== Danio rerio ldlra (Low density lipoprotein receptor a) ==

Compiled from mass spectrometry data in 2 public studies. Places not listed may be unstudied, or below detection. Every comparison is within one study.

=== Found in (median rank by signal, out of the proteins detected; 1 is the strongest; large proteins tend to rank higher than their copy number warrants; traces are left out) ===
* PAC2 cells	#2800 of 6400 (1 study)
* larval trunk	#4300 of 6800 (1 study)

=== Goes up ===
* day 14 (stationary phase) vs day 8 (exponential phase) [zebrafish PAC2 embryonic cell line cultured cells]: 1.7× (n=4)
* day 28 (late stationary phase) vs day 4 (early exponential phase) [zebrafish PAC2 embryonic cell line cultured cells]: 1.8× (n=3)
* day 18 (early stationary phase) vs day 7 (mid-exponential phase) [zebrafish PAC2 embryonic cell line cultured cells]: 1.6× (n=3)